D-Malic acid

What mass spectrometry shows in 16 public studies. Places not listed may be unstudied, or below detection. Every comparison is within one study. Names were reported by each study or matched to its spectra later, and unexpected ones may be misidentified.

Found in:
  hippocampus (Rattus norvegicus) [2 studies]
  whole animal (Aphaenogaster picea) [1 study]
  uterine fluid (Bos taurus) [1 study]
  cultured cells (Candida albicans) [1 study]
  blood serum (Canis lupus familiaris) [1 study]
  protonema (Ceratodon purpureus) [1 study]
  root (Cynodon transvaalensis with Belonolaimus longicaudatus) [1 study]
  blood serum (Homo sapiens) [1 study]
  AML cell lines (Homo sapiens) [1 study]
  liver (Homo sapiens) [1 study]
  blood plasma (Homo sapiens) [1 study]
  HT-29 cells (Homo sapiens) [1 study]
  CD8 T cells (Mus musculus) [1 study]
  hypothalamus (Rattus norvegicus) [1 study]
  brain (Rattus norvegicus) [1 study]
  flag leaf (Triticum aestivum) [1 study]
  leaf (Zea mays) [1 study]
  endosperm (Zea mays) [1 study]
  kernel (Zea mays) [1 study]

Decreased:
  high temperature vs control temperature, 7 days, in flag leaves of bread wheat cultivar Sonalika: 1.8-fold (n=6)